ROHU_035634 – Type I cytoskeletal 13-like protein in Labeo rohita

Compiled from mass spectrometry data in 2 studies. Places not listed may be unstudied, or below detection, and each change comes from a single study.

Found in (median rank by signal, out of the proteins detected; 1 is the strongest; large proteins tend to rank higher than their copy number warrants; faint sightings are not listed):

kidney (Labeo rohita with Edwardsiella tarda) — #48 of 660 (1 study)
kidney — #83 of 820 (1 study)
intestine — #300 of 2000 (1 study)